== cobO (Cob(I)alamin adenosyltransferase), Mycolicibacterium smegmatis ==

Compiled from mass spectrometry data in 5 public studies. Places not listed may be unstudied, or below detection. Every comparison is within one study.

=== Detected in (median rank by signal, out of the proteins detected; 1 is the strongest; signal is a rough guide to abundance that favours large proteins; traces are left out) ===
• cultured cells  #1400 of 3600 (5 studies, 760 to 1700)

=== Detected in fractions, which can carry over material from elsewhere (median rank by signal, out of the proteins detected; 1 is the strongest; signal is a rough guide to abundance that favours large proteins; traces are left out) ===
• cultured cells, ribosomes  #570 of 3100 (1 study)

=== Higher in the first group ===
• Mycolicibacterium smegmatis MC2 155 cultures grown in 7H9 medium; heat shock 45 °C for 3 h vs 37 °C, wild type: 1.5× (n=3)